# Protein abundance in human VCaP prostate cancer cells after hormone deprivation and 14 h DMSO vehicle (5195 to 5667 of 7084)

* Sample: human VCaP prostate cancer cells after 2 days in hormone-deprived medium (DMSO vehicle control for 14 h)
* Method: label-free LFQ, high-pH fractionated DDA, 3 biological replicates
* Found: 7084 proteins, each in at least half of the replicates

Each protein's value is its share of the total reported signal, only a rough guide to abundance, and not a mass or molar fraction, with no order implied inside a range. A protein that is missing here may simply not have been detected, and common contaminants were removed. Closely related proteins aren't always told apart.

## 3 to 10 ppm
gene_name	protein_name
AAMDC	Mth938 domain-containing protein
AASDH	Beta-alanine-activating enzyme
ABHD13	Protein ABHD13
ABT1	Activator of basal transcription 1
ACBD7	Acyl-CoA-binding domain-containing protein 7
ACIN1	Apoptotic chromatin condensation inducer in the nucleus
ADCY6	Adenylate cyclase type 6
AGAP1	Arf-GAP with GTPase, ANK repeat and PH domain-containing protein 1
AGGF1	Angiogenic factor with G patch and FHA domains 1
AGO3	Protein argonaute-3
AGTPBP1	Cytosolic carboxypeptidase 1
AHCYL2	Adenosylhomocysteinase 3
ALG10B/ALG10	Dol-P-Glc:Glc(2)Man(9)GlcNAc(2)-PP-Dol alpha-1,2-glucosyltransferase
ALG13	UDP-N-acetylglucosamine transferase subunit ALG13
AMOTL1	Angiomotin-like protein 1
AMPD3	AMP deaminase 3
AMZ2	Archaemetzincin-2
ANKIB1	Ankyrin repeat and IBR domain-containing protein 1
ANKRD10	Ankyrin repeat domain-containing protein 10
ANKRD22	Ankyrin repeat domain-containing protein 22
ANKRD52	Serine/threonine-protein phosphatase 6 regulatory ankyrin repeat subunit C
ANO6	Anoctamin-6
AP1AR	AP-1 complex-associated regulatory protein
AP5B1	AP-5 complex subunit beta-1
APC	Adenomatous polyposis coli protein
ARHGAP17	Rho GTPase-activating protein 17
ARMC8	Armadillo repeat-containing protein 8
ASAP1	Arf-GAP with SH3 domain, ANK repeat and PH domain-containing protein 1
ASF1A	Histone chaperone ASF1A
ASS1	Argininosuccinate synthase
ATL2	Atlastin-2
ATP8A2	Phospholipid-transporting ATPase IB
ATXN7	Ataxin-7
B3GAT3	Galactosylgalactosylxylosylprotein 3-beta-glucuronosyltransferase 3
B4GALT7	Beta-1,4-galactosyltransferase 7
BACE2	Beta-secretase 2
BAIAP2L2	BAR/IMD domain-containing adapter protein 2-like 2
BAP1	Ubiquitin carboxyl-terminal hydrolase BAP1
BARD1	BRCA1-associated RING domain protein 1
BCLAF3	BCLAF1 and THRAP3 family member 3
BEND3	BEN domain-containing protein 3
BET1	BET1 homolog
BIRC2	Baculoviral IAP repeat-containing protein 2
BLOC1S4	Biogenesis of lysosome-related organelles complex 1 subunit 4
BNIP3	BCL2/adenovirus E1B 19 kDa protein-interacting protein 3
BRPF3	Bromodomain and PHD finger-containing protein 3
BSPRY	B box and SPRY domain-containing protein
C1orf198	Uncharacterized protein C1orf198
C2CD2	C2 domain-containing protein 2
C3orf38	Uncharacterized protein C3orf38
C5orf24	UPF0461 protein C5orf24
CABLES1	CDK5 and ABL1 enzyme substrate 1
CARD19	Caspase recruitment domain-containing protein 19
CARNMT1	Carnosine N-methyltransferase
CASKIN2	Caskin-2
CC2D1B	Coiled-coil and C2 domain-containing protein 1B
CCDC134	Coiled-coil domain-containing protein 134
CCDC91	Coiled-coil domain-containing protein 91
CCDC9B	Coiled-coil domain-containing protein 9B
CCNL2	Cyclin-L2
CD81	CD81 antigen
CDAN1	Codanin-1
CDC123	Translation initiation factor eIF2 assembly protein
CDC16	Cell division cycle protein 16 homolog
CDC26	Anaphase-promoting complex subunit CDC26
CDC34	Ubiquitin-conjugating enzyme E2 R1
CDC45	Cell division control protein 45 homolog
CENPH	Centromere protein H
CENPU	Centromere protein U
CEP250	Centrosome-associated protein CEP250
CEP43	Centrosomal protein 43
CEP55	Centrosomal protein of 55 kDa
CEP78	Centrosomal protein of 78 kDa
CEP97	Centrosomal protein of 97 kDa
CERS4	Ceramide synthase 4
CHAF1A	Chromatin assembly factor 1 subunit A
CHEK2	Serine/threonine-protein kinase Chk2
CHKB	Choline/ethanolamine kinase
CHM	Rab proteins geranylgeranyltransferase component A 1
CHPT1	Cholinephosphotransferase 1
CIP2A	Protein CIP2A
CLCN6	H(+)/Cl(-) exchange transporter 6
CLK1	Dual specificity protein kinase CLK1
CLN3	Battenin
CLSTN1	Calsyntenin-1
CNOT4	CCR4-NOT transcription complex subunit 4
CNTRL	Centriolin
COA1	Cytochrome c oxidase assembly factor 1 homolog
CPE	Carboxypeptidase E
CPLX1	Complexin-1
CRELD1	Protein disulfide isomerase CRELD1
CSNK1D	Casein kinase I isoform delta
CSNK1G3	Casein kinase I isoform gamma-3
CSTF2	Cleavage stimulation factor subunit 2
CTDSPL	CTD small phosphatase-like protein
CTSL	Procathepsin L
CYB561	Transmembrane ascorbate-dependent reductase CYB561
CYP7B1	Cytochrome P450 7B1
CYTH2	Cytohesin-2
DCAF11	DDB1- and CUL4-associated factor 11
DCAF5	DDB1- and CUL4-associated factor 5
DDA1	DET1- and DDB1-associated protein 1
DENND10	DENN domain-containing protein 10
DERA	Deoxyribose-phosphate aldolase
DHRS3	Short-chain dehydrogenase/reductase 3
DHX34	Probable ATP-dependent RNA helicase DHX34
DNAJC16	DnaJ homolog subfamily C member 16
DNTTIP1	Deoxynucleotidyltransferase terminal-interacting protein 1
DPY19L1	Protein C-mannosyl-transferase DPY19L1
DSEL	Dermatan-sulfate epimerase-like protein
DUSP3	Dual specificity protein phosphatase 3
DYM	Dymeclin
EDEM3	ER degradation-enhancing alpha-mannosidase-like protein 3
EHF	ETS homologous factor
ELF2	ETS-related transcription factor Elf-2
ELK1	ETS domain-containing protein Elk-1
ELL	RNA polymerase II elongation factor ELL
ELP4	Elongator complex protein 4
ENDOG	Endonuclease G, mitochondrial
ENSP00000222753.4	
ENSP00000262731.11	
ENSP00000263642.2	
ENSP00000354238.2	
ENSP00000359612.1	
ENSP00000430848.1	
ENSP00000431971.2	
ENSP00000476795.1	
ENSP00000477077.1	
ENSP00000479355.1	
ENSP00000491358.1	
EPG5	Ectopic P granules protein 5 homolog
EPS8	Epidermal growth factor receptor kinase substrate 8
ERCC6L	DNA excision repair protein ERCC-6-like
ESS2	Splicing factor ESS-2 homolog
EXOSC8	Exosome complex component RRP43
F13A1	Coagulation factor XIII A chain
FADD	FAS-associated death domain protein
FAIM	Fas apoptotic inhibitory molecule 1
FAM107B	Protein FAM107B
FAM111A	Serine protease FAM111A
FAM118B	Protein FAM118B
FAM174B	Membrane protein FAM174B
FAM20B	Glycosaminoglycan xylosylkinase
FAM98C	Protein FAM98C
FBXO6	F-box only protein 6
FCHO2	F-BAR domain only protein 2
FHIP1A	FHF complex subunit HOOK-interacting protein 1A
FHOD3	FH1/FH2 domain-containing protein 3
FOXP4	Forkhead box protein P4
FPGT	Fucose-1-phosphate guanylyltransferase
FRRS1L	DOMON domain-containing protein FRRS1L
GABARAPL2	Gamma-aminobutyric acid receptor-associated protein-like 2
GATB	Glutamyl-tRNA(Gln) amidotransferase subunit B, mitochondrial
GCSH	Glycine cleavage system H protein, mitochondrial
GEMIN6	Gem-associated protein 6
GFER	FAD-linked sulfhydryl oxidase ALR
GGCX	Vitamin K-dependent gamma-carboxylase
GINS3	DNA replication complex GINS protein PSF3
GJB1	Gap junction beta-1 protein
GK5	Glycerol kinase 5
GLA	Alpha-galactosidase A
GLB1L2	Beta-galactosidase-1-like protein 2
GLI3	Transcriptional activator GLI3
GLIPR2	Golgi-associated plant pathogenesis-related protein 1
GNG5	Guanine nucleotide-binding protein G(I)/G(S)/G(O) subunit gamma-5
GOSR2	Golgi SNAP receptor complex member 2
GPATCH2	G patch domain-containing protein 2
GPCPD1	Glycerophosphocholine phosphodiesterase GPCPD1
GTF2E2	Transcription initiation factor IIE subunit beta
GTF2H3	General transcription factor IIH subunit 3
GXYLT1	Glucoside xylosyltransferase 1
GZF1	GDNF-inducible zinc finger protein 1
HABP2	Factor VII-activating protease
HAUS1	HAUS augmin-like complex subunit 1
HDAC8	Histone deacetylase 8
HERC3	Probable E3 ubiquitin-protein ligase HERC3
HGD	Homogentisate 1,2-dioxygenase
HMG20B	SWI/SNF-related matrix-associated actin-dependent regulator of chromatin subfamily E member 1-related
HOMER1	Homer protein homolog 1
HOXA10	Homeobox protein Hox-A10
HPCAL1/HPCA	Hippocalcin-like protein 1
HPS3	BLOC-2 complex member HPS3
HPS6	BLOC-2 complex member HPS6
HS6ST2	Heparan-sulfate 6-O-sulfotransferase 2
IFRD1	Interferon-related developmental regulator 1
IFT46	Intraflagellar transport protein 46 homolog
IGF2BP3	Insulin-like growth factor 2 mRNA-binding protein 3
INA	Alpha-internexin
ING1	Inhibitor of growth protein 1
ING3	Inhibitor of growth protein 3
INPP4A	Inositol polyphosphate-4-phosphatase type I A
INPP4B	Inositol polyphosphate 4-phosphatase type II
ITPRID2	Protein ITPRID2
JADE3	Protein Jade-3
KAT5	Histone acetyltransferase KAT5
KATNA1	Katanin p60 ATPase-containing subunit A1
KCT2	Keratinocyte-associated transmembrane protein 2
KCTD10	BTB/POZ domain-containing adapter for CUL3-mediated RhoA degradation protein 3
KCTD15	BTB/POZ domain-containing protein KCTD15
KIF15	Kinesin-like protein KIF15
KIF1B	Kinesin-like protein KIF1B
KIF5A	Kinesin heavy chain isoform 5A
KLHL26	Kelch-like protein 26
KMT5B	Histone-lysine N-methyltransferase KMT5B
KPTN	KICSTOR complex protein kaptin
KRTCAP3	Keratinocyte-associated protein 3
LCMT1	Leucine carboxyl methyltransferase 1
LCOR	Ligand-dependent corepressor
LETMD1	LETM1 domain-containing protein 1
LGALS8	Galectin-8
LIN54	Protein lin-54 homolog
LMBR1	Limb region 1 protein homolog
LPCAT2	Lysophosphatidylcholine acyltransferase 2
LPXN	Leupaxin
LRIG1	Leucine-rich repeats and immunoglobulin-like domains protein 1
LRRC14	Leucine-rich repeat-containing protein 14
LUC7L	Putative RNA-binding protein Luc7-like 1
MACIR	Macrophage immunometabolism regulator
MAD2L1BP	MAD2L1-binding protein
MAN2A1	Alpha-mannosidase 2
MAN2A2	Alpha-mannosidase 2x
MAN2B2	Epididymis-specific alpha-mannosidase
MARVELD2	MARVEL domain-containing protein 2
MBTD1	MBT domain-containing protein 1
MCF2L	Guanine nucleotide exchange factor DBS
MCRS1	Microspherule protein 1
MDK	Midkine
MED13	Mediator of RNA polymerase II transcription subunit 13
MED13L	Mediator of RNA polymerase II transcription subunit 13-like
MED25	Mediator of RNA polymerase II transcription subunit 25
MED9	Mediator of RNA polymerase II transcription subunit 9
MFSD6	Major facilitator superfamily domain-containing protein 6
MGAM	Maltase-glucoamylase
MGAT1	Alpha-1,3-mannosyl-glycoprotein 2-beta-N-acetylglucosaminyltransferase
MID1IP1	Mid1-interacting protein 1
MIF4GD	MIF4G domain-containing protein
MKRN2	E3 ubiquitin-protein ligase makorin-2
MMTAG2	Multiple myeloma tumor-associated protein 2
MRFAP1	MORF4 family-associated protein 1
MRPL32	Large ribosomal subunit protein bL32m
MTA3	Metastasis-associated protein MTA3
MTIF3	Translation initiation factor IF-3, mitochondrial
MTMR3	Phosphatidylinositol-3,5-bisphosphate 3-phosphatase MTMR3
MTMR9	Myotubularin-related protein 9
MTO1	5-taurinomethyluridine-[tRNA] synthase subunit MTO1, mitochondrial
MYSM1	Deubiquitinase MYSM1
NAA40	N-alpha-acetyltransferase 40
NAB2	NGFI-A-binding protein 2
NADSYN1	Glutamine-dependent NAD(+) synthetase
NCAPG2	Condensin-2 complex subunit G2
NCBP2AS2	Protein NCBP2AS2
NCOA1	Nuclear receptor coactivator 1
NCOA3	Nuclear receptor coactivator 3
NDUFAF5	Arginine-hydroxylase NDUFAF5, mitochondrial
NDUFB8	NADH dehydrogenase [ubiquinone] 1 beta subcomplex subunit 8, mitochondrial
NEK4	Serine/threonine-protein kinase Nek4
NENF	Neudesin
NFKBIL1	NF-kappa-B inhibitor-like protein 1
NKAP/NKAPL	NF-kappa-B-activating protein
NLRX1	NLR family member X1
NME6	Nucleoside diphosphate kinase 6
NPDC1	Neural proliferation differentiation and control protein 1
NPRL3	GATOR1 complex protein NPRL3
NQO2	Ribosyldihydronicotinamide dehydrogenase [quinone]
NR2F6	Nuclear receptor subfamily 2 group F member 6
NSD2	Histone-lysine N-methyltransferase NSD2
NT5C	5'(3')-deoxyribonucleotidase, cytosolic type
NUF2	Kinetochore protein Nuf2
OBSL1	Obscurin-like protein 1
OGFOD1	Prolyl 3-hydroxylase OGFOD1
OMA1	Metalloendopeptidase OMA1, mitochondrial
OSBPL10	Oxysterol-binding protein-related protein 10
OSGEPL1	tRNA N6-adenosine threonylcarbamoyltransferase, mitochondrial
OTUD4	OTU domain-containing protein 4
P4HTM	Transmembrane prolyl 4-hydroxylase
PAK1IP1	p21-activated protein kinase-interacting protein 1
PAPOLG	Poly(A) polymerase gamma
PARVB	Beta-parvin
PCGF1	Polycomb group RING finger protein 1
PCNX3	Pecanex-like protein 3
PDE6D	Retinal rod rhodopsin-sensitive cGMP 3',5'-cyclic phosphodiesterase subunit delta
PDK3	[Pyruvate dehydrogenase (acetyl-transferring)] kinase isozyme 3, mitochondrial
PDLIM7	PDZ and LIM domain protein 7
PDPR	Pyruvate dehydrogenase phosphatase regulatory subunit, mitochondrial
PDZD11	PDZ domain-containing protein 11
PDZD8	PDZ domain-containing protein 8
PEX26	Peroxisome assembly protein 26
PFKFB4	6-phosphofructo-2-kinase/fructose-2,6-bisphosphatase 4
PHC3	Polyhomeotic-like protein 3
PHF20L1	PHD finger protein 20-like protein 1
PIBF1	Progesterone-induced-blocking factor 1
PIGW	Glucosaminyl-phosphatidylinositol-acyltransferase PIGW
PIK3R2	Phosphatidylinositol 3-kinase regulatory subunit beta
PLXNB1	Plexin-B1
PLXNB3	Plexin-B3
POLG	DNA polymerase subunit gamma-1
POLG2	DNA polymerase subunit gamma-2
POLR3F	DNA-directed RNA polymerase III subunit RPC6
PPP2R1B	Serine/threonine-protein phosphatase 2A 65 kDa regulatory subunit A beta isoform
PRKAB2	5'-AMP-activated protein kinase subunit beta-2
PRKAG2	5'-AMP-activated protein kinase subunit gamma-2
PRKRIP1	PRKR-interacting protein 1
PSEN1	Presenilin-1
PTOV1	Prostate tumor-overexpressed gene 1 protein
PTPN3	Tyrosine-protein phosphatase non-receptor type 3
PUS3	tRNA pseudouridine(38/39) synthase
PUSL1	tRNA pseudouridine synthase-like 1
PYGL	Glycogen phosphorylase, liver form
QPCTL	Glutaminyl-peptide cyclotransferase-like protein
QRSL1	Glutamyl-tRNA(Gln) amidotransferase subunit A, mitochondrial
RAB11A	Ras-related protein Rab-11A
RABGGTB	Geranylgeranyl transferase type-2 subunit beta
RAD1	Cell cycle checkpoint protein RAD1
RAD54L2	Helicase ARIP4
RAF1	RAF proto-oncogene serine/threonine-protein kinase
RAP1A	Ras-related protein Rap-1A
RAPH1	Ras-associated and pleckstrin homology domains-containing protein 1
RBPJ	Recombining binding protein suppressor of hairless
RBX1	E3 ubiquitin-protein ligase RBX1
RC3H2	Roquin-2
RDH10	Retinol dehydrogenase 10
RENBP	N-acylglucosamine 2-epimerase
RETREG3	Reticulophagy regulator 3
RHOG	Rho-related GTP-binding protein RhoG
RMND1	Required for meiotic nuclear division protein 1 homolog
RMND5A	E3 ubiquitin-protein transferase RMND5A
RNF114	E3 ubiquitin-protein ligase RNF114
RNF185	E3 ubiquitin-protein ligase RNF185
RNPC3	RNA-binding region-containing protein 3
RPP25L	Ribonuclease P protein subunit p25-like protein
RPUSD3	Mitochondrial mRNA pseudouridine synthase RPUSD3
RRN3	RNA polymerase I-specific transcription initiation factor RRN3
RRP36	Ribosomal RNA processing protein 36 homolog
RUFY3	Protein RUFY3
SBF1	Myotubularin-related protein 5
SCAMP4	Secretory carrier-associated membrane protein 4
SCAPER	S phase cyclin A-associated protein in the endoplasmic reticulum
SCG3	Secretogranin-3
SDC4	Syndecan-4
SDF2	Stromal cell-derived factor 2
SDK2	Protein sidekick-2
SEC14L1	SEC14-like protein 1
SELENOS	Selenoprotein S
SFT2D3	Vesicle transport protein SFT2C
SFXN4	Sideroflexin-4
SGPP1	Sphingosine-1-phosphate phosphatase 1
SH3TC1	SH3 domain and tetratricopeptide repeat-containing protein 1
SINHCAF	SIN3-HDAC complex-associated factor
SLC11A2	Natural resistance-associated macrophage protein 2
SLC25A21	Mitochondrial 2-oxodicarboxylate carrier
SLC25A30	Kidney mitochondrial carrier protein 1
SLC29A2	Equilibrative nucleoside transporter 2
SLC29A3	Equilibrative nucleoside transporter 3
SLC30A6	Zinc transporter 6
SLC33A1	Acetyl-coenzyme A transporter 1
SLC38A1	Sodium-coupled neutral amino acid symporter 1
SLC39A10	Zinc transporter ZIP10
SLC7A6	Y+L amino acid transporter 2
SLFN5	Schlafen family member 5
SMC5	Structural maintenance of chromosomes protein 5
SMC6	Structural maintenance of chromosomes protein 6
SMCR8	Guanine nucleotide exchange protein SMCR8
SMG5	Nonsense-mediated mRNA decay factor SMG5
SMG7	Nonsense-mediated mRNA decay factor SMG7
SMIM1	Small integral membrane protein 1
SMOC2	SPARC-related modular calcium-binding protein 2
SNAP25	Synaptosomal-associated protein 25
SNAPIN	SNARE-associated protein Snapin
SNTA1	Alpha-1-syntrophin
SNX18	Sorting nexin-18
SOWAHC	Ankyrin repeat domain-containing protein SOWAHC
SPAST	Spastin
SPC24	Kinetochore protein Spc24
SPG11	Spatacsin
SPHK2	Sphingosine kinase 2
SSH2	Protein phosphatase Slingshot homolog 2
STK38L	Serine/threonine-protein kinase 38-like
SUGCT	Succinyl-CoA:glutarate CoA-transferase
SUPT20H	Transcription factor SPT20 homolog
SVIL	Supervillin
SYK	Tyrosine-protein kinase SYK
TAB3	TGF-beta-activated kinase 1 and MAP3K7-binding protein 3
TAF5L	TAF5-like RNA polymerase II p300/CBP-associated factor-associated factor 65 kDa subunit 5L
TAP1	Antigen peptide transporter 1
TAPBP	Tapasin
TBC1D10A	TBC1 domain family member 10A
TBC1D14	TBC1 domain family member 14
TBCK	TBC domain-containing protein kinase-like protein
TBL1X/TBL1Y	F-box-like/WD repeat-containing protein TBL1X
TBPL1	TATA box-binding protein-like 1
TCEA2	Transcription elongation factor A protein 2
TCEAL1	Transcription elongation factor A protein-like 1
TCF12	Transcription factor 12
TCP11L1	T-complex protein 11-like protein 1
TDG	G/T mismatch-specific thymine DNA glycosylase
TENT4B	Terminal nucleotidyltransferase 4B
TERF1	Telomeric repeat-binding factor 1
TFDP1	Transcription factor Dp-1
THEM4	Acyl-coenzyme A thioesterase THEM4
THG1L	Probable tRNA(His) guanylyltransferase
TLCD3A	TLC domain-containing protein 3A
TLE5	TLE family member 5
TM7SF3	Transmembrane 7 superfamily member 3
TMEM167A	Protein kish-A
TMEM30B	Cell cycle control protein 50B
TMEM41A	Transmembrane protein 41A
TMPRSS2	Transmembrane protease serine 2
TMTC4	Protein O-mannosyl-transferase TMTC4
TNFRSF10A	Tumor necrosis factor receptor superfamily member 10A
TOMM20	Mitochondrial import receptor subunit TOM20 homolog
TOMM7	Mitochondrial import receptor subunit TOM7 homolog
TOR2A	Torsin-2A
TPM2	Tropomyosin beta chain
TRAFD1	TRAF-type zinc finger domain-containing protein 1
TSC22D2	TSC22 domain family protein 2
TSPYL1	Testis-specific Y-encoded-like protein 1
TTC17	Tetratricopeptide repeat protein 17
TUSC1	Tumor suppressor candidate gene 1 protein
TUT1	Speckle targeted PIP5K1A-regulated poly(A) polymerase
TUT4	Terminal uridylyltransferase 4
TVP23C/TVP23B	Golgi apparatus membrane protein TVP23 homolog C
TXNDC15	Thioredoxin domain-containing protein 15
TXNIP	Thioredoxin-interacting protein
TXNL4B	Thioredoxin-like protein 4B
TYW1	S-adenosyl-L-methionine-dependent tRNA 4-demethylwyosine synthase TYW1
UBE2A	Ubiquitin-conjugating enzyme E2 A
UBL7	Ubiquitin-like protein 7
UBN2	Ubinuclein-2
UNK	RING finger protein unkempt homolog
UQCRH	Cytochrome b-c1 complex subunit 6, mitochondrial
URM1	Ubiquitin-related modifier 1
USP13	Ubiquitin carboxyl-terminal hydrolase 13
USP32	Ubiquitin carboxyl-terminal hydrolase 32
WASF3	Actin-binding protein WASF3
WBP2	WW domain-binding protein 2
WDR13	WD repeat-containing protein 13
WDR4	tRNA (guanine-N(7)-)-methyltransferase non-catalytic subunit WDR4
WDR44	WD repeat-containing protein 44
WDR62	WD repeat-containing protein 62
WDR74	WD repeat-containing protein 74
WDR89	WD repeat-containing protein 89
WDSUB1	WD repeat, SAM and U-box domain-containing protein 1
WIPI2	WD repeat domain phosphoinositide-interacting protein 2
WWC1	Protein KIBRA
XIAP	E3 ubiquitin-protein ligase XIAP
YAP1	Transcriptional coactivator YAP1
YBEY	Endoribonuclease YbeY
ZBED1	E3 SUMO-protein ligase ZBED1
ZCRB1	Zinc finger CCHC-type and RNA-binding motif-containing protein 1
ZDHHC13	Palmitoyltransferase ZDHHC13
ZDHHC20	Palmitoyltransferase ZDHHC20
ZER1	Protein zer-1 homolog
ZFAND1	AN1-type zinc finger protein 1
ZFAND5	AN1-type zinc finger protein 5
ZFYVE26	Zinc finger FYVE domain-containing protein 26
ZFYVE9	Zinc finger FYVE domain-containing protein 9
ZMIZ2	Zinc finger MIZ domain-containing protein 2
ZNF131	Zinc finger protein 131
ZNF146	Zinc finger protein OZF
ZNF160	Zinc finger protein 160
ZNF292	Zinc finger protein 292
ZNF3	Zinc finger protein 3
ZNF302	Zinc finger protein 302
ZNF324/ZNF324B	Zinc finger protein 324A
ZNF350	Zinc finger protein 350
ZNF511	Zinc finger protein 511
ZNF587B	Zinc finger protein 587B
ZNF616	Zinc finger protein 616
ZNF629	Zinc finger protein 629
ZNF8	Zinc finger protein 8
ZNFX1	NFX1-type zinc finger-containing protein 1
ZWILCH	Protein zwilch homolog
ZYG11B	Protein zyg-11 homolog B